## Proximity partners of the KCNK3 potassium channel in human cultured cells by APEX biotin labelling

KCNK3 (TASK-1) is a two-pore-domain potassium channel whose loss of function contributes to pulmonary arterial hypertension. The channel was fused to APEX, an engineered peroxidase. After a brief exposure to hydrogen peroxide, APEX converts biotin-phenol into short-lived radicals that biotinylate nearby proteins. Biotinylated proteins were purified on streptavidin and compared with pull-downs from cells expressing APEX-YFP or an empty vector.

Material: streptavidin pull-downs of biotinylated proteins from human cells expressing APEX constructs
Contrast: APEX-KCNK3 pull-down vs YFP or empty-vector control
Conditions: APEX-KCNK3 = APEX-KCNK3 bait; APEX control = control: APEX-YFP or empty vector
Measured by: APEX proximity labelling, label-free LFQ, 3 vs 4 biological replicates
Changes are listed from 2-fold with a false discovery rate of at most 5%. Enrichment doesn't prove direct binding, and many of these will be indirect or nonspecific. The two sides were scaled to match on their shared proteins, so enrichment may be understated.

Of 757 proteins tested, 329 were enriched.

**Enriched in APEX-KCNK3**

| gene | protein id | description | fold | q |
| --- | --- | --- | --- | --- |
| GOLGB1 | Q14789 | Golgin subfamily B member 1 | 81× | 0.0006 |
| YWHAE | P62258 | 14-3-3 protein epsilon | 75× | 4e-05 |
| CANX | P27824 | Calnexin | 71× | 4e-05 |
| ALDOA | P04075 | Fructose-bisphosphate aldolase A | 44× | 0.0002 |
| VCP | P55072 | Transitional endoplasmic reticulum ATPase | 35× | 0.0002 |
| LMAN1 | P49257 | Protein ERGIC-53 | 27× | 0.0002 |
| ESYT1 | Q9BSJ8 | Extended synaptotagmin-1 | 26× | 0.0002 |
| PSMC5 | P62195 | 26S proteasome regulatory subunit 8 | 22× | 9e-05 |
| MYH10 | P35580 | Myosin-10 | 21× | 0.005 |
| RANBP2 | P49792 | E3 SUMO-protein ligase RanBP2 | 21× | 0.002 |
| CKAP4 | Q07065 | Cytoskeleton-associated protein 4 | 19× | 0.001 |
| PSMC4 | P43686 | 26S proteasome regulatory subunit 6B | 18× | 0.0001 |
| CLTC | Q00610 | Clathrin heavy chain 1 | 17× | 0.0001 |
| YWHAZ | P63104 | 14-3-3 protein zeta/delta | 17× | 0.001 |
| FLNA | P21333 | Filamin-A | 17× | 0.0002 |
| HSP90AA1 | P07900 | Heat shock protein HSP 90-alpha | 16× | 0.003 |
| RPN1 | P04843 | Dolichyl-diphosphooligosaccharide--protein glycosyltransferase subunit 1 | 15× | 0.0006 |
| MYH9 | P35579 | Myosin-9 | 14× | 0.002 |
| FLNB | O75369 | Filamin-B | 13× | 0.0004 |
| USO1 | O60763 | General vesicular transport factor p115 | 13× | 0.0003 |
| KPNB1 | Q14974 | Importin subunit beta-1 | 13× | 0.0007 |
| ACTN4 | O43707 | Alpha-actinin-4 | 12× | 0.005 |
| PSMC3 | P17980 | 26S proteasome regulatory subunit 6A | 12× | 0.0002 |
| SPTAN1 | Q13813 | Spectrin alpha chain, non-erythrocytic 1 | 12× | 0.01 |
| LMAN2 | Q12907 | Vesicular integral-membrane protein VIP36 | 11× | 0.002 |
| MIA3 | Q5JRA6 | Transport and Golgi organization protein 1 homolog | 9.9× | 0.005 |
| PSMC1 | P62191 | 26S proteasome regulatory subunit 4 | 9.7× | 0.003 |
| TFRC | P02786 | Transferrin receptor protein 1 | 9.4× | 0.0006 |
| SEC22B | O75396 | Vesicle-trafficking protein SEC22b | 9.4× | 0.005 |
| TMED9 | Q9BVK6 | Transmembrane emp24 domain-containing protein 9 | 9.2× | 0.002 |
| EPRS1 | P07814 | Bifunctional glutamate/proline--tRNA ligase | 8.9× | 0.006 |
| PFN1 | P07737 | Profilin-1 | 7.6× | 0.005 |
| DBN1 | Q16643 | Drebrin | 7.6× | 0.003 |
| HSPA1B/HSPA1A | P0DMV9 | Heat shock 70 kDa protein 1B | 7.5× | 0.0003 |
| NUP210 | Q8TEM1 | Nuclear pore membrane glycoprotein 210 | 7.4× | 0.005 |
| USP10 | Q14694 | Ubiquitin carboxyl-terminal hydrolase 10 | 7.3× | 0.003 |
| PRDX1 | Q06830 | Peroxiredoxin-1 | 7.1× | 0.001 |
| HMOX2 | P30519 | Heme oxygenase 2 | 6.9× | 0.0009 |
| CCT8 | P50990 | T-complex protein 1 subunit theta | 6.8× | 0.01 |
| HSPA8 | P11142 | Heat shock cognate 71 kDa protein | 6.5× | 0.001 |
| HSP90AB1 | P08238 | Heat shock protein HSP 90-beta | 6.4× | 0.004 |
| HSPA5 | P11021 | Endoplasmic reticulum chaperone BiP | 6.4× | 0.002 |
| TOR1AIP1 | Q5JTV8 | Torsin-1A-interacting protein 1 | 6.4× | 0.02 |
| AMOT | Q4VCS5 | Angiomotin | 6.2× | 0.03 |
| RANGAP1 | P46060 | Ran GTPase-activating protein 1 | 6.2× | 0.03 |
| CSTB | P04080 | Cystatin-B | 5.6× | 0.005 |
| IARS1 | P41252 | Isoleucine--tRNA ligase, cytoplasmic | 5.5× | 0.004 |
| HNRNPA2B1 | P22626 | Heterogeneous nuclear ribonucleoproteins A2/B1 | 5.4× | 0.002 |
| UBA52/RPS27A/UBB/… | P62987 | Ubiquitin-ribosomal protein eL40 fusion protein | 5.3× | 0.002 |
| RARS1 | P54136 | Arginine--tRNA ligase, cytoplasmic | 5.3× | 0.004 |
| YTHDF2 | Q9Y5A9 | YTH domain-containing family protein 2 | 4.9× | 0.02 |
| GANAB | Q14697 | Neutral alpha-glucosidase AB | 4.9× | 0.03 |
| YARS1 | P54577 | Tyrosine--tRNA ligase, cytoplasmic | 4.9× | 0.01 |
| PLOD1 | Q02809 | Procollagen-lysine,2-oxoglutarate 5-dioxygenase 1 | 4.9× | 0.002 |
| SCAMP3 | O14828 | Secretory carrier-associated membrane protein 3 | 4.8× | 0.007 |
| P4HA1 | P13674 | Prolyl 4-hydroxylase subunit alpha-1 | 4.7× | 0.006 |
| DDOST | P39656 | Dolichyl-diphosphooligosaccharide--protein glycosyltransferase 48 kDa subunit | 4.6× | 0.02 |
| PDCD6IP | Q8WUM4 | Programmed cell death 6-interacting protein | 4.4× | 0.005 |
| SMC3 | Q9UQE7 | Structural maintenance of chromosomes protein 3 | 4.3× | 0.007 |
| KHSRP | Q92945 | Far upstream element-binding protein 2 | 4.2× | 0.008 |
| TNPO1 | Q92973 | Transportin-1 | 4.1× | 0.002 |
| PDIA3 | P30101 | Protein disulfide-isomerase A3 | 4× | 0.007 |
| MLEC | Q14165 | Malectin | 3.9× | 0.02 |
| HYOU1 | Q9Y4L1 | Hypoxia up-regulated protein 1 | 3.9× | 0.02 |
| NUP214 | P35658 | Nuclear pore complex protein Nup214 | 3.8× | 0.01 |
| PRDX2 | P32119 | Peroxiredoxin-2 | 3.7× | 0.04 |
| LAMP2 | P13473 | Lysosome-associated membrane glycoprotein 2 | 3.6× | 0.04 |
| CDK1 | P06493 | Cyclin-dependent kinase 1 | 3.6× | 0.002 |
| PHGDH | O43175 | D-3-phosphoglycerate dehydrogenase | 3.6× | 0.004 |
| HSP90B1 | P14625 | Endoplasmin | 3.6× | 0.005 |
| PDIA4 | P13667 | Protein disulfide-isomerase A4 | 3.5× | 0.01 |
| HNRNPA1/HNRNPA1L2 | P09651 | Heterogeneous nuclear ribonucleoprotein A1 | 3.5× | 0.02 |
| INA | Q16352 | Alpha-internexin | 3.5× | 0.03 |
| IPO5 | O00410 | Importin-5 | 3.4× | 0.02 |
| XRCC6 | P12956 | X-ray repair cross-complementing protein 6 | 3.3× | 0.03 |
| CBS | P35520 | Cystathionine beta-synthase | 3.2× | 0.02 |
| AIFM1 | O95831 | Apoptosis-inducing factor 1, mitochondrial | 3.2× | 0.02 |
| EIF4A1 | P60842 | Eukaryotic initiation factor 4A-I | 3.2× | 0.04 |
| CPNE3 | O75131 | Copine-3 | 3× | 0.05 |
| HNRNPK | P61978 | Heterogeneous nuclear ribonucleoprotein K | 3× | 0.03 |
| LMNB1 | P20700 | Lamin-B1 | 2.9× | 0.03 |
| PPIA | P62937 | Peptidyl-prolyl cis-trans isomerase A | 2.9× | 0.006 |
| UGGT1 | Q9NYU2 | UDP-glucose:glycoprotein glucosyltransferase 1 | 2.9× | 0.05 |
| AIMP1 | Q12904 | Aminoacyl tRNA synthase complex-interacting multifunctional protein 1 | 2.9× | 0.01 |
| SRPRB | Q9Y5M8 | Signal recognition particle receptor subunit beta | 2.8× | 0.009 |
| TMPO | P42167 | Lamina-associated polypeptide 2, isoforms beta/gamma | 2.8× | 0.03 |
| NUP107 | P57740 | Nuclear pore complex protein Nup107 | 2.7× | 0.03 |
| SLC3A2 | P08195 | Amino acid transporter heavy chain SLC3A2 | 2.7× | 0.005 |
| OTUB1 | Q96FW1 | Ubiquitin thioesterase OTUB1 | 2.7× | 0.03 |
| EEF1G | P26641 | Elongation factor 1-gamma | 2.7× | 0.04 |
| TUBB | P07437 | Tubulin beta chain | 2.6× | 0.02 |
| KPNA2 | P52292 | Importin subunit alpha-1 | 2.5× | 0.04 |
| PGRMC1 | O00264 | Membrane-associated progesterone receptor component 1 | 2.5× | 0.03 |
| TUBB4B | P68371 | Tubulin beta-4B chain | 2.5× | 0.03 |
| GLO1 | Q04760 | Lactoylglutathione lyase | 2.5× | 0.04 |
| PCBP1 | Q15365 | Poly(rC)-binding protein 1 | 2.4× | 0.05 |
| FAF2 | Q96CS3 | FAS-associated factor 2 | 2.3× | 0.03 |
| DARS1 | P14868 | Aspartate--tRNA ligase, cytoplasmic | 2.3× | 0.05 |
| TUBA1B | P68363 | Tubulin alpha-1B chain | 2.2× | 0.04 |

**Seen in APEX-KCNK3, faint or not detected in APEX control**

| symbol | accession | description | replicates detected |
| --- | --- | --- | --- |
| KCNK3 | O14649 | Potassium channel subfamily K member 3 | 3/3 |
| TFG | Q92734 | Protein TFG | 3/3 |
| BORCS6 | Q96GS4 | BLOC-1-related complex subunit 6 | 3/3 |
| KTN1 | Q86UP2 | Kinectin | 3/3 |
| PLS3 | P13797 | Plastin-3 | 3/3 |
| PABPC1 | P11940 | Polyadenylate-binding protein 1 | 3/3 |
| IMPDH2 | P12268 | Inosine-5'-monophosphate dehydrogenase 2 | 3/3 |
| SEC31A | O94979 | Protein transport protein Sec31A | 3/3 |
| EEF1D | P29692 | Elongation factor 1-delta | 3/3 |
| CTTN | Q14247 | Src substrate cortactin | 3/3 |
| FKBP4 | Q02790 | Peptidyl-prolyl cis-trans isomerase FKBP4 | 3/3 |
| STIP1 | P31948 | Stress-induced-phosphoprotein 1 | 3/3 |
| UBQLN1 | Q9UMX0 | Ubiquilin-1 | 3/3 |
| PSMD11 | O00231 | 26S proteasome non-ATPase regulatory subunit 11 | 3/3 |
| CACYBP | Q9HB71 | Calcyclin-binding protein | 3/3 |
| UBA1 | P22314 | Ubiquitin-like modifier-activating enzyme 1 | 3/3 |
| CAPRIN1 | Q14444 | Caprin-1 | 3/3 |
| DNAJA1 | P31689 | DnaJ homolog subfamily A member 1 | 3/3 |
| DDX1 | Q92499 | ATP-dependent RNA helicase DDX1 | 3/3 |
| BCAP31 | P51572 | B-cell receptor-associated protein 31 | 3/3 |
| TMX1 | Q9H3N1 | Thioredoxin-related transmembrane protein 1 | 3/3 |
| ST13/ST13P5 | P50502 | Hsc70-interacting protein | 3/3 |
| ATRIP | Q8WXE1 | ATR-interacting protein | 3/3 |
| TAGLN2 | P37802 | Transgelin-2 | 3/3 |
| CLCC1 | Q96S66 | Chloride channel CLIC-like protein 1 | 3/3 |
| RAD50 | Q92878 | DNA repair protein RAD50 | 3/3 |
| TPR | P12270 | Nucleoprotein TPR | 3/3 |
| GPD2 | P43304 | Glycerol-3-phosphate dehydrogenase, mitochondrial | 3/3 |
| SPTBN1 | Q01082 | Spectrin beta chain, non-erythrocytic 1 | 3/3 |
| SYNGR2 | O43760 | Synaptogyrin-2 | 3/3 |
| YWHAB | P31946 | 14-3-3 protein beta/alpha | 3/3 |
| NAP1L1 | P55209 | Nucleosome assembly protein 1-like 1 | 3/3 |
| STX12 | Q86Y82 | Syntaxin-12 | 3/3 |
| MAP4 | P27816 | Microtubule-associated protein 4 | 3/3 |
| NOMO3/NOMO2 | P69849 | BOS complex subunit NOMO3 | 3/3 |
| MAP1B | P46821 | Microtubule-associated protein 1B | 3/3 |
| FUS | P35637 | RNA-binding protein FUS | 3/3 |
| ACBD3 | Q9H3P7 | Golgi resident protein GCP60 | 3/3 |
| SEC23IP | Q9Y6Y8 | SEC23-interacting protein | 3/3 |
| SND1 | Q7KZF4 | Staphylococcal nuclease domain-containing protein 1 | 3/3 |
| UBAP2L | Q14157 | Ubiquitin-associated protein 2-like | 3/3 |
| YWHAG | P61981 | 14-3-3 protein gamma | 3/3 |
| PSMD4 | P55036 | 26S proteasome non-ATPase regulatory subunit 4 | 3/3 |
| ATXN2L | Q8WWM7 | Ataxin-2-like protein | 3/3 |
| CDC37 | Q16543 | Hsp90 co-chaperone Cdc37 | 3/3 |
| PEX14 | O75381 | Peroxisomal membrane protein PEX14 | 3/3 |
| STRAP | Q9Y3F4 | Serine-threonine kinase receptor-associated protein | 3/3 |
| NUP155 | O75694 | Nuclear pore complex protein Nup155 | 3/3 |
| PPP2R1A | P30153 | Serine/threonine-protein phosphatase 2A 65 kDa regulatory subunit A alpha isoform | 3/3 |
| SPAG9 | O60271 | C-Jun-amino-terminal kinase-interacting protein 4 | 3/3 |
| DNAJC7 | Q99615 | DnaJ homolog subfamily C member 7 | 3/3 |
| AARS1 | P49588 | Alanine--tRNA ligase, cytoplasmic | 3/3 |
| STAM | Q92783 | Signal transducing adapter molecule 1 | 3/3 |
| DCTN2 | Q13561 | Dynactin subunit 2 | 3/3 |
| CYB5B | O43169 | Cytochrome b5 type B | 3/3 |
| KIF5B | P33176 | Kinesin-1 heavy chain | 3/3 |
| EIF4G1 | Q04637 | Eukaryotic translation initiation factor 4 gamma 1 | 3/3 |
| HGS | O14964 | Hepatocyte growth factor-regulated tyrosine kinase substrate | 3/3 |
| ACLY | P53396 | ATP-citrate synthase | 3/3 |
| STX5 | Q13190 | Syntaxin-5 | 3/3 |
| PSMD1 | Q99460 | 26S proteasome non-ATPase regulatory subunit 1 | 3/3 |
| MKI67 | P46013 | Proliferation marker protein Ki-67 | 3/3 |
| AK2 | P54819 | Adenylate kinase 2, mitochondrial | 3/3 |
| SEC23A | Q15436 | Protein transport protein Sec23A | 3/3 |
| ADSS2 | P30520 | Adenylosuccinate synthetase isozyme 2 | 3/3 |
| PDCD5 | O14737 | Programmed cell death protein 5 | 3/3 |
| FKBP8 | Q14318 | Peptidyl-prolyl cis-trans isomerase FKBP8 | 3/3 |
| ATP6V1A | P38606 | V-type proton ATPase catalytic subunit A | 3/3 |
| BAG6 | P46379 | Large proline-rich protein BAG6 | 3/3 |
| TJP1 | Q07157 | Tight junction protein 1 | 3/3 |
| TLN1 | Q9Y490 | Talin-1 | 3/3 |
| PRRC2C | Q9Y520 | Protein PRRC2C | 3/3 |
| YWHAH | Q04917 | 14-3-3 protein eta | 3/3 |
| AKAP1 | Q92667 | A-kinase anchor protein 1, mitochondrial | 3/3 |
| GLRX3 | O76003 | Glutaredoxin-3 | 3/3 |
| PGD | P52209 | 6-phosphogluconate dehydrogenase, decarboxylating | 3/3 |
| KCTD12 | Q96CX2 | BTB/POZ domain-containing protein KCTD12 | 3/3 |
| RPS12 | P25398 | Small ribosomal subunit protein eS12 | 3/3 |
| RRBP1 | Q9P2E9 | Ribosome-binding protein 1 | 3/3 |
| GPHN | Q9NQX3 | Gephyrin | 3/3 |
| ZC3HAV1 | Q7Z2W4 | Zinc finger CCCH-type antiviral protein 1 | 3/3 |
| RTCB | Q9Y3I0 | RNA-splicing ligase RtcB homolog | 3/3 |
| BAZ1A | Q9NRL2 | Bromodomain adjacent to zinc finger domain protein 1A | 3/3 |
| RTN4 | Q9NQC3 | Reticulon-4 | 3/3 |
| G3BP1 | Q13283 | Ras GTPase-activating protein-binding protein 1 | 3/3 |
| PTBP1 | P26599 | Polypyrimidine tract-binding protein 1 | 3/3 |
| PRKAR2A | P13861 | cAMP-dependent protein kinase type II-alpha regulatory subunit | 3/3 |
| USP9X | Q93008 | Ubiquitin carboxyl-terminal hydrolase 9X | 3/3 |
| YBX1 | P67809 | Y-box-binding protein 1 | 3/3 |
| P4HA2 | O15460 | Prolyl 4-hydroxylase subunit alpha-2 | 3/3 |
| TRIM28 | Q13263 | Transcription intermediary factor 1-beta | 3/3 |
| ACTR1A | P61163 | Alpha-centractin | 3/3 |
| MAVS | Q7Z434 | Mitochondrial antiviral-signaling protein | 3/3 |
| MAPRE1 | Q15691 | Microtubule-associated protein RP/EB family member 1 | 3/3 |
| PSMD2 | Q13200 | 26S proteasome non-ATPase regulatory subunit 2 | 3/3 |
| SEC24C | P53992 | Protein transport protein Sec24C | 3/3 |
| EDC4 | Q6P2E9 | Enhancer of mRNA-decapping protein 4 | 3/3 |
| TMF1 | P82094 | TATA element modulatory factor | 3/3 |
| CLTA | P09496 | Clathrin light chain A | 3/3 |
| ATL3 | Q6DD88 | Atlastin-3 | 3/3 |
| P3H1 | Q32P28 | Prolyl 3-hydroxylase 1 | 3/3 |
| SPCS2 | Q15005 | Signal peptidase complex subunit 2 | 3/3 |
| HSPA4L | O95757 | Heat shock 70 kDa protein 4L | 3/3 |
| CRKL | P46109 | Crk-like protein | 3/3 |
| NSFL1C | Q9UNZ2 | NSFL1 cofactor p47 | 3/3 |
| UTRN | P46939 | Utrophin | 3/3 |
| ACTN1 | P12814 | Alpha-actinin-1 | 3/3 |
| TOMM70 | O94826 | Mitochondrial import receptor subunit TOM70 | 3/3 |
| ILF3 | Q12906 | Interleukin enhancer-binding factor 3 | 3/3 |
| RAD23B | P54727 | UV excision repair protein RAD23 homolog B | 3/3 |
| FLNC | Q14315 | Filamin-C | 3/3 |
| MARCKS | P29966 | Myristoylated alanine-rich C-kinase substrate | 3/3 |
| AKAP12 | Q02952 | A-kinase anchor protein 12 | 3/3 |
| UBQLN2 | Q9UHD9 | Ubiquilin-2 | 3/3 |
| DNAJA2 | O60884 | DnaJ homolog subfamily A member 2 | 3/3 |
| POR | P16435 | NADPH--cytochrome P450 reductase | 3/3 |
| HCCS | P53701 | Holocytochrome c-type synthase | 3/3 |
| SUGT1 | Q9Y2Z0 | Protein SGT1 homolog | 3/3 |
| PDLIM1 | O00151 | PDZ and LIM domain protein 1 | 3/3 |
| EPS15L1 | Q9UBC2 | Epidermal growth factor receptor substrate 15-like 1 | 3/3 |
| ITGB1 | P05556 | Integrin beta-1 | 3/3 |
| SRP68 | Q9UHB9 | Signal recognition particle subunit SRP68 | 3/3 |
| HSPA4 | P34932 | Heat shock 70 kDa protein 4 | 3/3 |
| EIF3G | O75821 | Eukaryotic translation initiation factor 3 subunit G | 3/3 |
| NEK9 | Q8TD19 | Serine/threonine-protein kinase Nek9 | 3/3 |
| NUP54 | Q7Z3B4 | Nucleoporin p54 | 3/3 |
| TXLNA | P40222 | Alpha-taxilin | 3/3 |
| EDEM3 | Q9BZQ6 | ER degradation-enhancing alpha-mannosidase-like protein 3 | 3/3 |
| HCFC1 | P51610 | Host cell factor 1 | 3/3 |
| CSDE1 | O75534 | Cold shock domain-containing protein E1 | 3/3 |
| DNAJB1 | P25685 | DnaJ homolog subfamily B member 1 | 3/3 |
| UBXN1 | Q04323 | UBX domain-containing protein 1 | 3/3 |
| CIRBP | Q14011 | Cold-inducible RNA-binding protein | 3/3 |
| EPS15 | P42566 | Epidermal growth factor receptor substrate 15 | 3/3 |
| SEC24B | O95487 | Protein transport protein Sec24B | 3/3 |
| DBNL | Q9UJU6 | Drebrin-like protein | 3/3 |
| LARP4 | Q71RC2 | La-related protein 4 | 3/3 |
| CENPF | P49454 | Centromere protein F | 3/3 |
| SEC24D | O94855 | Protein transport protein Sec24D | 3/3 |
| TMX3 | Q96JJ7 | Protein disulfide-isomerase TMX3 | 3/3 |
| PUM1 | Q14671 | Pumilio homolog 1 | 3/3 |
| HK1 | P19367 | Hexokinase-1 | 3/3 |
| PSMD12 | O00232 | 26S proteasome non-ATPase regulatory subunit 12 | 3/3 |
| NUP85 | Q9BW27 | Nuclear pore complex protein Nup85 | 3/3 |
| PTRH2 | Q9Y3E5 | Peptidyl-tRNA hydrolase 2, mitochondrial | 3/3 |
| NUDC | Q9Y266 | Nuclear migration protein nudC | 3/3 |
| PCMT1 | P22061 | Protein-L-isoaspartate(D-aspartate) O-methyltransferase | 3/3 |
| PTPN11 | Q06124 | Tyrosine-protein phosphatase non-receptor type 11 | 3/3 |
| ESYT2 | A0FGR8 | Extended synaptotagmin-2 | 3/3 |
| PABPC4 | Q13310 | Polyadenylate-binding protein 4 | 3/3 |
| EIF3C/EIF3CL | Q99613 | Eukaryotic translation initiation factor 3 subunit C | 3/3 |
| ATG3 | Q9NT62 | Ubiquitin-like-conjugating enzyme ATG3 | 3/3 |
| RTN1 | Q16799 | Reticulon-1 | 3/3 |
| RAI14 | Q9P0K7 | Ankycorbin | 3/3 |
| SQSTM1 | Q13501 | Sequestosome-1 | 3/3 |
| OCLN | Q16625 | Occludin | 3/3 |
| TSG101 | Q99816 | Tumor susceptibility gene 101 protein | 3/3 |
| BOLA2 | Q9H3K6 | BolA-like protein 2 | 3/3 |
| PSMD13 | Q9UNM6 | 26S proteasome non-ATPase regulatory subunit 13 | 3/3 |
| EEA1 | Q15075 | Early endosome antigen 1 | 3/3 |
| BCL2L13 | Q9BXK5 | Bcl-2-like protein 13 | 3/3 |
| KLC1 | Q07866 | Kinesin light chain 1 | 3/3 |
| BAG3 | O95817 | BAG family molecular chaperone regulator 3 | 3/3 |
| CLINT1 | Q14677 | Clathrin interactor 1 | 3/3 |
| SEC63 | Q9UGP8 | Translocation protein SEC63 homolog | 3/3 |
| GSTM3 | P21266 | Glutathione S-transferase Mu 3 | 3/3 |
| PALS1 | Q8N3R9 | Protein PALS1 | 3/3 |
| VTA1 | Q9NP79 | Vacuolar protein sorting-associated protein VTA1 homolog | 3/3 |
| FUBP1 | Q96AE4 | Far upstream element-binding protein 1 | 3/3 |
| TIAL1 | Q01085 | Nucleolysin TIAR | 3/3 |
| STX7 | O15400 | Syntaxin-7 | 3/3 |
| GAPVD1 | Q14C86 | GTPase-activating protein and VPS9 domain-containing protein 1 | 3/3 |
| SH3GL1 | Q99961 | Endophilin-A2 | 3/3 |
| FNDC3A | Q9Y2H6 | Fibronectin type-III domain-containing protein 3A | 3/3 |
| IPO4 | Q8TEX9 | Importin-4 | 3/3 |
| STRN | O43815 | Striatin | 3/3 |
| CDV3 | Q9UKY7 | Protein CDV3 homolog | 3/3 |
| KPNA1 | P52294 | Importin subunit alpha-5 | 3/3 |
| PRKAR1A | P10644 | cAMP-dependent protein kinase type I-alpha regulatory subunit | 3/3 |
| VPS35 | Q96QK1 | Vacuolar protein sorting-associated protein 35 | 3/3 |
| SEC23B | Q15437 | Protein transport protein Sec23B | 3/3 |
| BUB3 | O43684 | Mitotic checkpoint protein BUB3 | 3/3 |
| MYDGF | Q969H8 | Myeloid-derived growth factor | 3/3 |
| PRRC2A | P48634 | Protein PRRC2A | 3/3 |
| HUWE1 | Q7Z6Z7 | E3 ubiquitin-protein ligase HUWE1 | 3/3 |
| CCDC6 | Q16204 | Coiled-coil domain-containing protein 6 | 3/3 |
| HLA-A | P04439 | HLA class I histocompatibility antigen, A alpha chain | 3/3 |
| STAU1 | O95793 | Double-stranded RNA-binding protein Staufen homolog 1 | 3/3 |
| DFFA | O00273 | DNA fragmentation factor subunit alpha | 3/3 |
| LRRFIP1 | Q32MZ4 | Leucine-rich repeat flightless-interacting protein 1 | 3/3 |
| HNRNPR | O43390 | Heterogeneous nuclear ribonucleoprotein R | 3/3 |
| CNN3 | Q15417 | Calponin-3 | 3/3 |
| PGAM1/PGAM2 | P18669 | Phosphoglycerate mutase 1 | 3/3 |
| GIGYF2 | Q6Y7W6 | GRB10-interacting GYF protein 2 | 3/3 |
| ATP1B3 | P54709 | Sodium/potassium-transporting ATPase subunit beta-3 | 3/3 |
| EIF2S1 | P05198 | Eukaryotic translation initiation factor 2 subunit 1 | 3/3 |
| TAX1BP1 | Q86VP1 | Tax1-binding protein 1 | 3/3 |
| ATP6AP1 | Q15904 | V-type proton ATPase subunit S1 | 3/3 |
| APMAP | Q9HDC9 | Adipocyte plasma membrane-associated protein | 3/3 |
| AFDN | P55196 | Afadin | 3/3 |
| GSR | P00390 | Glutathione reductase, mitochondrial | 3/3 |
| DCAF7 | P61962 | DDB1- and CUL4-associated factor 7 | 3/3 |
| ATXN10 | Q9UBB4 | Ataxin-10 | 3/3 |
| DNAJC3 | Q13217 | DnaJ homolog subfamily C member 3 | 3/3 |
| EIF4H | Q15056 | Eukaryotic translation initiation factor 4H | 3/3 |
| UCHL1 | P09936 | Ubiquitin carboxyl-terminal hydrolase isozyme L1 | 3/3 |
| LRRC59 | Q96AG4 | Leucine-rich repeat-containing protein 59 | 3/3 |
| ATP6V1B2 | P21281 | V-type proton ATPase subunit B, brain isoform | 3/3 |
| RABEP1 | Q15276 | Rab GTPase-binding effector protein 1 | 3/3 |
| SUN1 | O94901 | SUN domain-containing protein 1 | 3/3 |
| UFL1 | O94874 | E3 UFM1-protein ligase 1 | 3/3 |
| LARP4B | Q92615 | La-related protein 4B | 3/3 |
| RTRAF | Q9Y224 | RNA transcription, translation and transport factor protein | 3/3 |
| SNAP23 | O00161 | Synaptosomal-associated protein 23 | 3/3 |
| CDK5RAP3 | Q96JB5 | CDK5 regulatory subunit-associated protein 3 | 3/3 |
| PSMD8 | P48556 | 26S proteasome non-ATPase regulatory subunit 8 | 3/3 |
| SYNJ2BP | P57105 | Synaptojanin-2-binding protein | 3/3 |
| CLNS1A | P54105 | Methylosome subunit pICln | 3/3 |
| USP5 | P45974 | Ubiquitin carboxyl-terminal hydrolase 5 | 3/3 |
| TXLNG | Q9NUQ3 | Gamma-taxilin | 3/3 |
| AGTRAP | Q6RW13 | Type-1 angiotensin II receptor-associated protein | 3/3 |
| EIF3A | Q14152 | Eukaryotic translation initiation factor 3 subunit A | 3/3 |
| USP7 | Q93009 | Ubiquitin carboxyl-terminal hydrolase 7 | 3/3 |
| TNKS1BP1 | Q9C0C2 | 182 kDa tankyrase-1-binding protein | 3/3 |
| NCAPH | Q15003 | Condensin complex subunit 2 | 3/3 |
| PIGS | Q96S52 | GPI-anchor transamidase component PIGS | 3/3 |
| PSMA3 | P25788 | Proteasome subunit alpha type-3 | 3/3 |
| ZNRD2 | O60232 | Protein ZNRD2 | 3/3 |
| ILF2 | Q12905 | Interleukin enhancer-binding factor 2 | 3/3 |
| TRIP13 | Q15645 | Pachytene checkpoint protein 2 homolog | 3/3 |

The 14-3-3 proteins YWHAE and YWHAZ are strongly enriched; 14-3-3 binding to the TASK-1 C terminus is known to promote the channel's export to the cell surface. Many other enriched proteins act along the early secretory route, including calnexin, ERGIC-53 (LMAN1), VIP36 (LMAN2), SEC22B, p115 (USO1), giantin (GOLGB1), MIA3, and the COPII-associated SEC31A and TFG. Because the bait is overexpressed, part of this signal may reflect channel molecules in transit rather than partners at the plasma membrane.